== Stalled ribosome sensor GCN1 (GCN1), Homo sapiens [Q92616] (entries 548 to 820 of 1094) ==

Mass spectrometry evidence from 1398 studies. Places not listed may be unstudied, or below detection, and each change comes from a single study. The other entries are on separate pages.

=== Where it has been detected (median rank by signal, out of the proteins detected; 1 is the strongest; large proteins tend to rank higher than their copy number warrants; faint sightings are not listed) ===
- craniopharyngioma [rank 830 of 3600 (1 study)]
- lung endothelial cells [rank 1300 of 8500 (1 study)]
- right ventricle myocardium [rank 720 of 2600 (1 study)]
- 3D bone model [rank 810 of 3300 (1 study)]
- MV4-11 cells [rank 1100 of 6300 (6 studies, 250 to 1700)]
- chronic lymphocytic leukemia cells [rank 870 of 3800 (3 studies, 460 to 1600)]
- epithelial cells [rank 750 of 2900 (1 study)]
- ReN-derived astrocytes [rank 680 of 2300 (1 study)]
- esophagus [rank 740 of 2800 (6 studies, 270 to 1400)]
- pancreatic ductal adenocarcinoma xenograft (Homo sapiens with Mus musculus) [rank 750 of 2800 (1 study)]
- A431 cells [rank 1100 of 6200 (4 studies, 760 to 1600)]
- transplanted colon organoids [rank 970 of 4700 (1 study)]
- metastatic tumor [rank 650 of 2100 (1 study)]
- coronary artery endothelial cells [rank 790 of 3100 (3 studies, 430 to 1000)]
- hepatocytes [rank 850 of 3500 (7 studies, 650 to 1900)]
- PANC-1 and stellate cell co-culture [rank 680 of 2200 (1 study)]
- liver endothelial cells [rank 1300 of 8400 (1 study)]
- HEL cells [rank 1100 of 5500 (1 study)]
- colon cancer cells [rank 1100 of 6100 (1 study)]
- induced hepatocytes [rank 1100 of 5900 (1 study)]
- HUVEC [rank 1100 of 6000 (7 studies, 250 to 1400)]
- maternal-fetal contact region [rank 510 of 1200 (1 study)]
- colon [rank 970 of 4400 (6 studies, 530 to 1400)]
- bronchoalveolar lavage fluid [rank 1000 of 4600 (1 study)]
- endothelial colony forming cells [rank 1300 of 8300 (1 study)]
- mature monocyte-derived dendritic cells [rank 910 of 3800 (1 study)]
- paraganglioma [rank 870 of 3500 (1 study)]
- macrophages [rank 890 of 3600 (2 studies, 480 to 1300)]
- cerebral organoids [rank 1100 of 5700 (8 studies, middle half 720 to 1500)]
- H460 cells [rank 1000 of 4800 (2 studies, 480 to 1600)]
- EA.hy926 cells [rank 1300 of 7900 (2 studies, 1200 to 1400)]
- neural stem cells [rank 1400 of 8400 (2 studies, 1200 to 1600)]
- HEK293T cells (Homo sapiens with Human immunodeficiency virus 1) [rank 420 of 800 (1 study)]
- cardiac endothelial cells [rank 1400 of 8400 (1 study)]
- adipose-derived stem cells [rank 830 of 3100 (1 study)]
- 451Lu cells [rank 940 of 4000 (1 study)]
- N/TERT-1 keratinocytes [rank 1300 of 6900 (1 study)]
- monocyte-derived mature dendritic cells (Homo sapiens with Human alphaherpesvirus 1) [rank 950 of 3900 (1 study)]
- SK-MEL-239 cells [rank 1000 of 4700 (1 study)]
- HFF-1 cells [rank 1000 of 4700 (4 studies, 200 to 1300)]
- skin-derived mast cells [rank 980 of 4100 (1 study)]
- SK-HEP-1 cells [rank 920 of 3600 (1 study)]
- low-density neutrophils [rank 880 of 3200 (1 study)]
- kidney endothelial cells [rank 1400 of 8500 (1 study)]
- MEG-01 cells [rank 1300 of 7300 (2 studies, 1200 to 1400)]
- intestinal organoid monolayers (Homo sapiens with microbial community) [rank 1200 of 6300 (1 study)]
- liver [rank 1100 of 4700 (21 studies, middle half 650 to 1600)]
- LPS141 cells [rank 1300 of 6600 (1 study)]
- jejunal enteroids [rank 1300 of 6700 (1 study)]
- skin [rank 920 of 3400 (10 studies, middle half 530 to 1100)]
- AC16 cells [rank 1300 of 6500 (2 studies, 1100 to 1400)]
- brain organoids (Homo sapiens with Oropouche virus) [rank 1100 of 5200 (1 study)]
- monocyte-derived mature dendritic cells [rank 980 of 3900 (1 study)]
- mature monocyte-derived dendritic cells (Homo sapiens with human herpesvirus 1) [rank 970 of 3800 (1 study)]
- Hs68 cells [rank 530 of 1200 (1 study)]
- monocyte-derived macrophages [rank 1000 of 4300 (9 studies, middle half 560 to 1200)]
- H1944 cells [rank 820 of 2700 (1 study)]
- adrenal gland [rank 1300 of 6300 (3 studies, 1200 to 1800)]
- HMC3 cells [rank 1400 of 8100 (2 studies, 820 to 2100)]
- cardiac microtissue [rank 930 of 3300 (1 study)]
- pelvis bone marrow [rank 1200 of 5500 (1 study)]
- iPSC-derived cardiomyocytes [rank 1100 of 4600 (8 studies, middle half 710 to 1200)]
- primary hepatocytes [rank 1200 of 5400 (2 studies)]
- HK-2 cells [rank 1100 of 4600 (2 studies, 440 to 1800)]
- adrenal medulla [rank 810 of 2400 (1 study)]
- iPSC-derived cortical neurons [rank 1200 of 5500 (2 studies, 730 to 1700)]
- pancreatic β-like cell spheroids [rank 800 of 2400 (1 study)]
- monocyte-derived mature dendritic cells (Homo sapiens with Human alphaherpesvirus 2) [rank 1000 of 3900 (1 study)]
- CCRF-CEM cells [rank 1000 of 3600 (1 study)]
- prefrontal cortex [rank 1500 of 8500 (1 study)]
- 143B cells [rank 1100 of 4500 (1 study)]
- iPSC-derived macrophages [rank 1100 of 4500 (4 studies, 690 to 1400)]
- skeletal muscle fibers [rank 830 of 2400 (3 studies, 740 to 1200)]
- BT40 cells [rank 1100 of 4600 (1 study)]
- HFF-1 cells (Homo sapiens with Monkeypox virus) [rank 940 of 3000 (1 study)]
- uterosacral ligament [rank 500 of 870 (1 study)]
- EBC-1 cells [rank 1400 of 7100 (1 study)]
- IMR-90 cells [rank 1500 of 7500 (1 study)]
- thyroid gland [rank 1100 of 4100 (2 studies, 760 to 1400)]
- placenta [rank 690 of 1600 (1 study)]
- breast tumor [rank 1100 of 4100 (7 studies, 120 to 1500)]
- HEK293T cells (Homo sapiens with Human immunodeficiency virus 2) [rank 500 of 820 (1 study)]
- KURAMOCHI cells [rank 1200 of 5100 (1 study)]
- skin organoid epidermis [rank 1500 of 7100 (1 study)]
- HEK293A cells [rank 1200 of 4400 (1 study)]
- articular chondrocytes [rank 1500 of 7200 (1 study)]
- breast [rank 1400 of 5900 (3 studies, 220 to 1500)]
- AML cells [rank 1400 of 5800 (4 studies, 23 to 1900)]
- mobilized peripheral blood CD34+ cells [rank 1700 of 8300 (1 study)]
- thymus [rank 1000 of 3100 (1 study)]
- SK-N-BE(2)-C cells [rank 1300 of 4700 (1 study)]
- intrahepatic cholangiocarcinoma cell lines [rank 940 of 2700 (1 study)]
- intestine [rank 930 of 2600 (1 study)]
- Purkinje cells [rank 1100 of 3400 (1 study)]
- epidermis [rank 880 of 2300 (3 studies, 690 to 1200)]
- iris [rank 980 of 2800 (1 study)]
- pheochromocytoma cells [rank 1100 of 3600 (1 study)]
- SNU-475 cells [rank 600 of 1000 (1 study)]
- metastatic pancreatic ductal adenocarcinoma tumor [rank 1600 of 7000 (1 study)]
- HCC1937 cells [rank 1200 of 4100 (1 study)]
- CD8+ T cells [rank 980 of 2600 (3 studies, 710 to 1300)]
- IMR-32 cells [rank 1100 of 3200 (1 study)]
- iPSC-derived microglia [rank 1600 of 6500 (3 studies, 190 to 2000)]
- pelvis [rank 1400 of 5400 (1 study)]
- neuroepithelial stem cells [rank 1100 of 3200 (1 study)]
- bone marrow leukemic blasts [rank 900 of 2200 (1 study)]
- liver metastasis [rank 1600 of 7000 (1 study)]
- prostate [rank 1300 of 4700 (2 studies, 1200 to 1500)]
- leukemic stem/progenitor cells [rank 1700 of 7800 (1 study)]
- oral squamous cell carcinoma [rank 1300 of 4600 (1 study)]
- cardiac organoids [rank 1400 of 5200 (2 studies, 1300 to 1500)]
- HGEK-16 gingival keratinocytes (Homo sapiens with Aggregatibacter aphrophilus) [rank 1100 of 3300 (1 study)]
- intracellular in epithelial cells (Pseudomonas aeruginosa with Homo sapiens) [rank 1300 of 4200 (1 study)]
- differentiated neurons [rank 1100 of 3200 (1 study)]
- tonsil [rank 1400 of 5000 (1 study)]
- olfactory mucosa [rank 1200 of 3300 (1 study)]
- endometrial organoids [rank 660 of 1100 (1 study)]
- cartilage chondrocytes [rank 1100 of 3100 (1 study)]
- skull bone marrow [rank 1300 of 4300 (1 study)]
- OV231 cells [rank 1700 of 7200 (1 study)]
- adipose tissue mast cells [rank 1100 of 3000 (1 study)]
- monocyte-derived dendritic cells [rank 940 of 2100 (1 study)]
- hepatocyte spheroids [rank 1200 of 3200 (3 studies, 610 to 1400)]
- HGEK-16 gingival keratinocytes (Homo sapiens with Aggregatibacter actinomycetemcomitans) [rank 1200 of 3300 (1 study)]
- circulating osteoprogenitor cells [rank 1100 of 2900 (1 study)]
- tumor-associated macrophages [rank 1400 of 4700 (2 studies, 1000 to 1800)]
- cortical neurons [rank 970 of 2200 (1 study)]
- ileum [rank 1200 of 3500 (1 study)]
- lung [rank 1200 of 3400 (9 studies, middle half 620 to 1600)]
- placental villi [rank 1200 of 3200 (1 study)]
- cytotrophoblast progenitor cells [rank 1100 of 2900 (1 study)]
- T cells [rank 1300 of 3700 (7 studies, 310 to 1600)]
- SUP-T1 cells [rank 1100 of 2700 (2 studies, 720 to 1500)]
- olfactory neuroepithelial cells [rank 1200 of 2900 (1 study)]
- placental villi (Homo sapiens with Zika virus) [rank 1200 of 3200 (1 study)]
- vertebra [rank 1700 of 5700 (1 study)]
- thyroid [rank 960 of 1900 (1 study)]
- HGEK-16 gingival keratinocytes [rank 1200 of 3100 (1 study)]
- HGEK-16 gingival keratinocytes (Homo sapiens with Aggregatibacter aphrophilus with Aggregatibacter actinomycetemcomitans) [rank 1300 of 3300 (1 study)]
- brainstem organoids [rank 1200 of 3000 (1 study)]
- monocytes [rank 1200 of 3000 (3 studies, 880 to 1700)]
- skin mast cells [rank 1200 of 2900 (1 study)]
- skull [rank 1500 of 4200 (2 studies, 1000 to 1900)]
- ventricular zone [rank 1100 of 2600 (1 study)]
- iPSC-derived midbrain progenitor cells [rank 1800 of 6700 (1 study)]
- dermis [rank 1100 of 2500 (2 studies, 990 to 1300)]
- stem cell-derived islets [rank 1600 of 4700 (1 study)]
- gingival crevicular fluid (Homo sapiens with microbial community) [rank 1100 of 2500 (1 study)]
- myotubes [rank 1100 of 2500 (3 studies, 360 to 1500)]
- glioblastoma tumor [rank 1300 of 3100 (1 study)]
- bile duct [rank 1600 of 4600 (1 study)]
- ascending colon [rank 1100 of 2300 (1 study)]
- HepaRG cells [rank 1100 of 2200 (3 studies, 300 to 1100)]
- tear fluid [rank 1300 of 3200 (2 studies, 920 to 1700)]
- skeletal muscle [rank 1400 of 3700 (6 studies, 650 to 2200)]
- kidney organoids [rank 1400 of 3800 (2 studies, 1400 to 1500)]
- sputum [rank 1200 of 2600 (1 study)]
- RH36 cells [rank 1500 of 4300 (1 study)]
- mature monocyte-derived dendritic cells (Homo sapiens with human herpesvirus 2) [rank 1500 of 3800 (1 study)]
- B cells [rank 1300 of 2900 (3 studies, 220 to 1900)]
- anterior lens capsule [rank 1700 of 5500 (1 study)]
- patient-derived glioblastoma cells [rank 1500 of 4100 (1 study)]
- visceral adipose tissue [rank 1200 of 2400 (2 studies, 1100 to 1200)]
- diffuse intrinsic pontine glioma cells [rank 1200 of 2600 (1 study)]
- small airway [rank 1200 of 2600 (1 study)]
- CD8+ T cell clones [rank 1300 of 2800 (1 study)]
- cortical plate [rank 1300 of 2600 (1 study)]
- sonicate fluid [rank 1300 of 2700 (1 study)]
- umbilical cord blood [rank 1200 of 2200 (1 study)]
- epithelium overlying fibroblastic foci [rank 1300 of 2500 (1 study)]
- fibroblastic foci [rank 1300 of 2700 (1 study)]
- right atrium [rank 1900 of 5200 (2 studies, 1700 to 2100)]
- teratoma [rank 1500 of 3400 (1 study)]
- pancreatic stroma [rank 1100 of 2000 (1 study)]
- OCI cells [rank 1400 of 2900 (1 study)]
- kidney [rank 1600 of 3900 (5 studies, 130 to 1800)]
- OMM2.5 cells [rank 1500 of 3400 (1 study)]
- PEO1 cells [rank 2100 of 6300 (1 study)]
- LGG275 astrocytoma cells [rank 1900 of 5300 (1 study)]
- CuFi-5 cells [rank 1600 of 3700 (1 study)]
- left atrium [rank 1900 of 5300 (1 study)]
- H1975 cells [rank 1500 of 3000 (1 study)]
- BeWo b30 cells [rank 1700 of 4000 (1 study)]
- hippocampal graft (Homo sapiens with Mus musculus) [rank 2400 of 7600 (1 study)]
- 2-cell embryo [rank 2100 of 6100 (1 study)]
- microglia [rank 2300 of 7200 (1 study)]
- colon submucosa/wall [rank 1500 of 3000 (1 study)]
- blood neutrophils [rank 1700 of 4000 (7 studies, 520 to 2500)]
- jejunal mucosa [rank 2200 of 6400 (1 study)]
- left ventricle myocardium [rank 1500 of 2700 (1 study)]
- intermediate monocytes [rank 1800 of 4100 (1 study)]
- white matter [rank 2100 of 5200 (2 studies, 1700 to 2500)]
- spleen [rank 1600 of 3200 (1 study)]
- CD4+ CAR-T cells [rank 2000 of 5100 (1 study)]
- meninges [rank 1600 of 3100 (1 study)]
- carotid atherosclerotic plaque [rank 1900 of 4400 (1 study)]
- MDA-MB-435 cells [rank 1300 of 2000 (1 study)]
- air-liquid interface bronchial epithelial cultures (Homo sapiens with Rhinovirus C) [rank 1300 of 1900 (1 study)]
- thoracic aorta [rank 2400 of 6800 (1 study)]
- endometrium [rank 1900 of 4000 (1 study)]
- amnion [rank 1400 of 2100 (1 study)]
- left ventricle [rank 2300 of 5600 (4 studies, 1300 to 2700)]
- blastocyst [rank 2300 of 5800 (1 study)]
- pancreatic tumor stroma [rank 1300 of 1900 (1 study)]
- glomeruli [rank 1300 of 1900 (3 studies, 380 to 1700)]
- pancreatic cancer cell lines [rank 1800 of 3500 (1 study)]
- oocytes [rank 1300 of 1900 (1 study)]
- rectal cancer [rank 1900 of 4000 (1 study)]
- appendix [rank 1400 of 2000 (1 study)]
- alveolar type 2 epithelial cells [rank 1600 of 2600 (1 study)]
- HCT-15 cells [rank 2300 of 5900 (2 studies, 740 to 4000)]
- stratum corneum [rank 1800 of 3500 (1 study)]
- jejunal enterocytes [rank 2400 of 6200 (1 study)]
- perirhinal cortex [rank 2200 of 4900 (1 study)]
- Huh-7 Lunet cells [rank 1600 of 2700 (1 study)]
- temporal artery [rank 2100 of 4200 (1 study)]
- urine [rank 1600 of 2300 (1 study)]
- frontal lobe [rank 1800 of 2900 (1 study)]
- double-positive cells [rank 2500 of 5800 (1 study)]
- OMM2.3 cells [rank 1900 of 3300 (1 study)]
- neutrophils [rank 1900 of 3200 (3 studies, 1500 to 3100)]
- dentate gyrus [rank 2300 of 4900 (1 study)]
- platelets [rank 1900 of 3100 (1 study)]
- infrarenal aorta [rank 1600 of 2300 (1 study)]
- HMEC-1 cells [rank 2000 of 3300 (1 study)]
- urinary bladder [rank 2300 of 4600 (1 study)]
- heart [rank 2100 of 3600 (2 studies, 1400 to 2800)]
- iPSC-derived midbrain dopaminergic neurons [rank 2900 of 6800 (2 studies, 1900 to 3800)]
- myocardium [rank 2700 of 6000 (1 study)]
- blood [rank 2100 of 3400 (1 study)]
- neurons [rank 2700 of 5800 (1 study)]
- olfactory bulb [rank 2100 of 3300 (1 study)]
- choroid plexus organoids [rank 2800 of 6300 (1 study)]
- cerebral cortex [rank 2700 of 5600 (3 studies, 2600 to 3300)]
- germinal vesicle oocytes [rank 2900 of 6000 (1 study)]
- muscle-tendon tissue [rank 2000 of 3000 (1 study)]
- hippocampus [rank 2600 of 5000 (2 studies, 2300 to 3000)]
- subcutaneous adipose tissue [rank 2400 of 3900 (3 studies, 1200 to 2800)]
- substantia nigra [rank 2900 of 5200 (1 study)]
- occipital artery [rank 2600 of 4200 (1 study)]
- frontal cortex [rank 2900 of 5100 (2 studies, 1600 to 4300)]
- interventricular septum [rank 3000 of 5400 (1 study)]
- soleus muscle [rank 2800 of 4700 (2 studies, 2400 to 3300)]
- CA1 region of hippocampus [rank 3200 of 5300 (1 study)]
- temporal cortex [rank 3100 of 4800 (2 studies, 2500 to 3700)]
- telencephalic organoids [rank 3500 of 5900 (1 study)]
- high-grade glioma [rank 3200 of 4600 (1 study)]
- entorhinal cortex [rank 3300 of 4800 (1 study)]
- MD55A3 cells [rank 4800 of 7700 (1 study)]

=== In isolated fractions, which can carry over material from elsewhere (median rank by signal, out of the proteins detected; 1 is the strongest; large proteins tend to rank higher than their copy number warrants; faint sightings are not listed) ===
- HIPEC cells, extracellular vesicles (Homo sapiens with Human betaherpesvirus 5) [rank 2 of 2300 (1 study)]
- HIPEC cells, extracellular vesicles [rank 2 of 2200 (1 study)]
- SHEP21N cells, membranes [rank 8 of 3200 (1 study)]
- fibroblasts, organelles (Homo sapiens with Murine respirovirus) [rank 13 of 6700 (1 study)]
- fibroblasts, organelles [rank 15 of 6700 (1 study)]
- HepG2 cells, mitochondria [rank 8 of 1700 (1 study)]
- RT4 cells, amyloid fraction [rank 10 of 1300 (1 study)]
- LAPC-4 cells, extracellular vesicles [rank 22 of 5600 (1 study)]
- K562 cells, NP-40-soluble fraction [rank 29 of 5400 (1 study)]
- metastatic melanoma tissue, extracellular vesicles [rank 35 of 6000 (1 study)]
- PNT2 cells, membranes [rank 27 of 3000 (1 study)]
- Huh7 cells, cytoplasm [rank 43 of 5700 (1 study)]
- primary NK cells, extracellular vesicles [rank 27 of 1700 (1 study)]
- HT-1197 cells, amyloid fraction [rank 27 of 1500 (1 study)]
- SK-BR-3 cells, membranes [rank 46 of 2500 (1 study)]
- plasma cells, cell surface [rank 58 of 3500 (1 study)]
- MDA-MB-231 cells, sheddome supernatant [rank 45 of 2100 (1 study)]
- PANC-1 cells, cell surface [rank 39 of 1400 (1 study)]
- HEK293T cells, FUS droplets [rank 50 of 2400 (1 study)]
- pancreatic stellate cells, cell surface [rank 44 of 1800 (1 study)]
- PC-3 cells, membranes [rank 75 of 4600 (1 study)]
- fibroblasts, nucleus [rank 96 of 6600 (1 study)]
- HEK293 cells, soluble fraction [rank 78 of 4300 (1 study)]
- MIA PaCa-2 cells, cell surface [rank 45 of 1300 (1 study)]